**Os09g0553900 – Os09g0553900 protein, Oryza sativa**

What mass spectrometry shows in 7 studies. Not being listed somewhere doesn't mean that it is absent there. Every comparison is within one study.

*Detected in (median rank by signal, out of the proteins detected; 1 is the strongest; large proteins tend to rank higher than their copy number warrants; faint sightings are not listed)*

- seedling; #1100 of 4200 (1 study)
- leaf; #1600 of 6800 (4 studies, 190 to 3100)
- shoot (Oryza sativa with Rhizoctonia solani); #2300 of 4300 (1 study)
- shoot; #2500 of 4300 (1 study)

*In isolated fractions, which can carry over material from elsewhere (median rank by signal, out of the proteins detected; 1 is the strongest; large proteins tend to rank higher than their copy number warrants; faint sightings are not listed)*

- leaf, plasma membrane; #340 of 2000 (1 study)
- shoot, extracellular vesicles; #590 of 3900 (1 study)
- shoot, extracellular vesicles (Oryza sativa with Rhizoctonia solani); #780 of 3300 (1 study)

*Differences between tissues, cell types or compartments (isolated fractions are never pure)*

- seed vs leaf, in Oryza sativa: 1.8-fold lower (n=3)